DnaJ homolog subfamily B member 3 (Dnajb3) in Mus musculus

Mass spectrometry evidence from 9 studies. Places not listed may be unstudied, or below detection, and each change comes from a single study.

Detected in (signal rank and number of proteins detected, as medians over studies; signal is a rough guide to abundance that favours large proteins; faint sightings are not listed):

- testis	rank 1300 of 4700 (4 studies, 820 to 3000)
- round spermatids	rank 1800 of 6100 (2 studies, 1200 to 2500)

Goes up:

- primary CD4+ T cells from mice transduced with an empty vector | CD3/CD28 activation for 24 h vs non-stimulated, empty vector | 2.2x (n=4)
- primary CD4+ T cells from mice transduced with an empty vector | CD3/CD28 activation for 48 h vs non-stimulated, empty vector | 6.1x (n=4)
- sorted male germ cells from mouse testis | round spermatids vs late diplotene spermatocytes | 1.8x (n=3)
- sorted male germ cells from mouse testis | early pachytene vs zygotene spermatocytes | 3x (n=3)
- sorted male germ cells from mouse testis | early diplotene vs late pachytene spermatocytes | 1.5x (n=3)

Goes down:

- testis of 11-month-old male mice | human aromatase overexpression (AROM+) vs wild type | 2.1x (n=3)
- testis of six-week-old male C57 mice | NHWD870 (4 mg/kg, 3 weeks) vs untreated | 1.5x (n=3)

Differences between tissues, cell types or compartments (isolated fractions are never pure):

- Mus musculus membranes | lung vs liver | 8.6x lower (n=3)